## Ras-related Rab-1A (ROHU_011174), Labeo rohita

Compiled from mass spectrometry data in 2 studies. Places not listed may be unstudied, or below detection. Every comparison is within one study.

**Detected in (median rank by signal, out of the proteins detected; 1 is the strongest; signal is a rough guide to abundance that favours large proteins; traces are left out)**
- intestine | #380 of 2000 (1 study)
- kidney | #470 of 820 (1 study)
- kidney (Labeo rohita with Edwardsiella tarda) | #450 of 660 (1 study)